TCA cycle intermediates and lactate in gastrocnemius of sedentary C57BL/10 mice

Gastrocnemius muscle was taken from sedentary adult male C57BL/10 mice, the background strain for the mdx dystrophy model, and snap frozen. A targeted GC-MS assay measured lactate, 2-hydroxyglutarate and the citric acid cycle intermediates. This group serves as the healthy, unexercised reference for comparisons with dystrophic and nNOS-deficient mice.

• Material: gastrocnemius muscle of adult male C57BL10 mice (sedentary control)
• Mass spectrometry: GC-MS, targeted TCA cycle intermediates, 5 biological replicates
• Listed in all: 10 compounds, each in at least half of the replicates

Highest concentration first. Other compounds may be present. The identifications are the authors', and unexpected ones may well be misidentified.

| rank | molecule |
| --- | --- |
| 1 | Lactic acid |
| 2 | 2-Oxoglutaric acid |
| 3 | Fumaric acid |
| 4 | Malic acid |
| 5 | Citric acid |
| 6 | Succinic acid |
| 7 | Isocitric acid |
| 8 | 2-Hydroxyglutaric acid |
| 9 | cis-Aconitic acid |
| 10 | Oxaloacetic acid |

Lactate far exceeds every other compound in this targeted panel, in keeping with the largely glycolytic character of the gastrocnemius. Among the cycle intermediates, 2-oxoglutarate is the most plentiful and oxaloacetate the least. Oxaloacetate is chemically labile and is held at low free concentrations in tissue.